alp13, Chromatin modification-related protein eaf3, Schizosaccharomyces pombe [O13953]

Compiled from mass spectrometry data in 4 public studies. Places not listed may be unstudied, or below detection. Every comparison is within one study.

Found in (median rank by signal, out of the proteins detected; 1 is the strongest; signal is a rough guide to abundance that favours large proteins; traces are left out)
  cultured cells; #1300 of 2400 (3 studies, 900 to 1700)

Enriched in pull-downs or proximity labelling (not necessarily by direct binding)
  GFP-CENP-A (Cnp1) pull-down vs untagged control — anti-GFP pull-downs of MNase-solubilized chromatin from fission yeast cells — 54× (n=4)
  Hap2-GFP pull-down vs untagged control — anti-GFP pull-downs from fission yeast cells — quantified only in Hap2-GFP bait (n=3)
  Ino80-3HA pull-down vs untagged control — anti-HA pull-downs from fission yeast cells — quantified only in Ino80-HA bait (n=3)